== Serum metabolites of calm Brahman (Bos indicus) heifer calves at weaning ==

Blood serum was taken from calm female Brahman calves on the day they were weaned from their dams. Small polar metabolites, fatty acids and sterols were profiled by gas chromatography–time-of-flight mass spectrometry after chemical derivatization. The samples form the baseline of a study on how weaning stress, sex and temperament shape calf metabolism.

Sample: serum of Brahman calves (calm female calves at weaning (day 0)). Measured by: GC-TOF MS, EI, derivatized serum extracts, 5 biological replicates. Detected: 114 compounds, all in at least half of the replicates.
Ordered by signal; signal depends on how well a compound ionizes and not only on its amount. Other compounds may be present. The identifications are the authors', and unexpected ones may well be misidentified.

1. Urea
2. Lactic acid
3. Cholesterol
4. Glucose
5. Valine
6. Alanine
7. Leucine
8. Creatinine
9. Citric acid
10. Isoleucine
11. Pyroglutamic acid
12. Tyrosine
13. Glycine
14. Palmitic acid
15. Tryptophan
16. 3-Hydroxybutyric acid
17. Phosphate
18. Proline
19. Ornithine
20. Lysine
21. Serine
22. Glutamine
23. Phenylalanine
24. trans-4-Hydroxyproline
25. Threonine
26. Glutamic acid
27. Hippuric acid
28. myo-Inositol
29. Pelargonic acid
30. Mannose
31. Glycerol
32. Phenaceturic acid
33. Benzyl alcohol
34. Histidine
35. Pentadecanoic acid
36. Heptadecanoic acid
37. N-Methylalanine
38. Lauric acid
39. Hydrocinnamic acid
40. 2-Hydroxybutyric acid
41. Benzoic acid
42. Oleic acid
43. Glyceric acid
44. Asparagine
45. Methionine sulfoxide
46. Isopentadecanoic acid
47. Ribose
48. Xylose
49. Acetophenone
50. Citrulline
51. Phenylethylamine
52. Myristic acid
53. Taurine
54. Arachidic acid
55. Uridine
56. Ribonic acid
57. Aminomalonic acid
58. Hexuronic acid
59. 1,5-Anhydroglucitol
60. Glycolic acid
61. 2,3-Butanediol
62. Parabanic acid
63. Caprylic acid
64. Aspartic acid
65. Hexitol
66. Arachidonic acid
67. Threonic acid
68. Sorbitol
69. Allantoic acid
70. Behenic acid
71. Isoheptadecanoic acid
72. Lactulose
73. Isocitric acid
74. Tagatose
75. Xylitol
76. Capric acid
77. Arabitol
78. Thymidine
79. Lyxitol
80. Isothreonic acid
81. alpha-Tocopherol
82. Succinic acid
83. Erythritol
84. Malic acid
85. Trehalose
86. Lyxose
87. Citramalic acid
88. Mannitol
89. Gluconic acid
90. Cholic acid
91. Phytanic acid
92. Glycerol 3-phosphate
93. Fumaric acid
94. Fructose
95. Galactonic acid
96. Docosahexaenoic acid
97. Linoleic acid
98. Glycerol 3-galactoside
99. Uracil
100. Isomaltose
101. Lactamide
102. 2-Hydroxyglutaric acid
103. N-Acetylglycine
104. 2-Aminoadipic acid
105. Uric acid
106. Sucrose
107. Palmitoleic acid
108. Oxalic acid
109. Xanthine
110. Pyruvic acid
111. 5-Methoxytryptamine
112. Lactitol
113. Hypoxanthine
114. Inosine

Serum was left to clot, and blood cells keep making lactate during clotting, which can raise its level.